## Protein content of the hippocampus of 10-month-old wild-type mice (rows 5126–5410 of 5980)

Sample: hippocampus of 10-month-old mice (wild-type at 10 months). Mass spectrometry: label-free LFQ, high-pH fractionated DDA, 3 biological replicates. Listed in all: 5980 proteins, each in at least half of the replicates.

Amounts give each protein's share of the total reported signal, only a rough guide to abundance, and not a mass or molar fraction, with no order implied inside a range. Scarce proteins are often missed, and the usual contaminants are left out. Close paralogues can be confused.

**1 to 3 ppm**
* Aar2
* Aatf
* Aatk
* Abca7
* Abcb10
* Abcb6
* Abcc1
* Abcd2
* Abhd17a
* Acvr1
* Adam9
* Afg3l1
* Ahctf1
* Ahsa2
* Alg11
* Ankib1
* Ankrd13a
* Ano3
* Apoa1
* Aqp1
* Arc
* Arfgap3
* Ash2l
* Atad2
* Atg13
* Atp9b
* Atpaf2
* B4galnt1
* Bmpr1a
* Bnip3l
* Bola3
* Brd3
* C3
* Carmil3
* Casc3
* Cav2
* Cbx1
* Ccdc86
* Ccdc88b
* Ccnk
* Cd99l2
* Cdc42ep2
* Cdk7
* Cebpz
* Chaf1b
* Chchd7
* Clstn2
* Cmss1
* Coq10a
* Coq8b
* Cpeb4
* Cpq
* Cpsf2
* Crebbp
* Creg1
* Csmd1
* Ctdp1
* Cttnbp2nl
* Custos
* Cxadr
* Cyp2j9
* D17h6s53e
* Dapk3
* Ddx10
* Degs1
* Dennd4c
* Dido1
* Dnajc27
* Doc2a
* Dym
* Dzip3
* Eepd1
* Eif2s3y
* Eml5
* Engase
* Ephx4
* Exosc2
* Exosc3
* Exosc6
* Fam111a
* Fam163b
* Focad
* Frmpd4
* Fyb1
* Gabrd
* Gal3st3
* Galt
* Ganc
* Gas2l1
* Gdpd5
* Ggact
* Gigyf1
* Gjc2
* Gmip
* Gorasp1
* Gpn1
* Gprasp1
* Gramd1a
* Grin3a
* Grsf1
* Gstm2
* Hax1
* Hecw1
* Hemk2
* Hlcs
* Hmmr
* Hmox1
* Ica1l
* Icmt
* Il6st
* Ilkap
* Impdh1
* Inpp5k
* Ints7
* Ipo11
* Itga1
* Itgal
* Itgb2
* Itgb5
* Itih2
* Itih5
* Jmy
* Kcnq3
* Kcnt2
* Kctd6
* Kdelr1
* Kifc2
* Klhl11
* Klhl3
* Kti12
* Lipa
* Lipt1
* Lpin2
* Lrrc4
* Lrrn1
* Mad1l1
* Mapk14
* Mapkap1
* Mbnl2
* Meak7
* Mettl13
* Mib2
* Mki67
* Mkln1
* Mon1b
* Mrc1
* Mrps14
* Mrtfa
* Msto1
* Mtm1
* Mto1
* Mtpap
* Mturn
* Myl6b
* Nanp
* Ncapg2
* Nek9
* Nelfb
* Nelfe
* Neto1
* Nicn1
* Nme7
* Nubpl
* Nudt18
* Nyap1
* Ormdl2
* Paf1
* Pag1
* Palld
* Parg
* Pdcl3
* Pex3
* Phactr4
* Phldb2
* Pid1
* Pigx
* Pja1
* Plat
* Plk1
* Plppr1
* Plppr3
* Plppr5
* Pltp
* Podxl
* Ppie
* Ppp1r10
* Ppp4r1
* Pqbp1
* Prim2
* Pros1
* Prox1
* Prpf3
* Psmg3
* Ptk7
* Ptprm
* Qsox2
* Rab11a
* Rab26
* Rasgef1a
* Rbm22
* Rbm42
* Rbm45
* Rdh12
* Retreg3
* Rgs8
* Rit2
* Rnf2
* Rnf34
* Rpe
* Rprd2
* Rragb
* Rrm2b
* Rsrc2
* Rufy2
* Scly
* Sdsl
* Sec24a
* Senp3
* Serac1
* Serhl
* Serpina3k
* Sf3b4
* Sh3pxd2b
* Slc29a1
* Slc2a6
* Slc35f1
* Slc6a13
* Slfn9
* Smad4
* Smarcal1
* Snx9
* Spcs3
* Spns1
* Spock1
* Srd5a3
* Srsf9
* St8sia3
* Stard5
* Sympk
* Tacc2
* Tbc1d22b
* Tbl1xr1
* Tcf20
* Tcf4
* Tdrd7
* Tfip11
* Tha1
* Thg1l
* Thra
* Tlcd4
* Tm9sf1
* Tmco1
* Tmem177
* Tmem181a
* Tmem209
* Tmem237
* Tmem38b
* Tspyl4
* Ttc27
* Ube2h
* Ubtd2
* Uggt2
* Unc119b
* Unk
* Urm1
* Usp34
* Usp54
* Utp4
* Vma12
* Vmp1
* Vtn
* Wdr24
* Wdr3
* Wdsub1
* Wipi1
* Wsb2
* Wwp1
* Yipf5
* Yrdc
* Zc3h11a
* Zc3h15
* Zfyve26
* Zmat2
* Znf148
* Znf428